Title: SAUSA300_1950 – Conserved hypothetical phage protein, Staphylococcus aureus

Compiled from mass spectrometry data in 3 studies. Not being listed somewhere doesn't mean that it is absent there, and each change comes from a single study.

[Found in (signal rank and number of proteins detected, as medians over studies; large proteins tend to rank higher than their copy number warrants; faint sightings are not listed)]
• cultured cells; rank 840 of 1300 (1 study)

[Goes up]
• 6 µM L15 (5 h) vs DMSO — Staphylococcus aureus USA300 Lac (JE2) cells — 6.8-fold (n=4)
• growth in milk vs growth on bovine serum — Staphylococcus aureus JE2 (MRSA) cultures grown on agar — 2.2-fold (n=5)

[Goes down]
• 6 h vs 3 h of growth — secreted proteins from Staphylococcus aureus USA300 LAC cultures grown in TSB — 1.6-fold (n=4)
• 16 h vs 3 h of growth — secreted proteins from Staphylococcus aureus USA300 LAC cultures grown in TSB — 3.1-fold (n=4)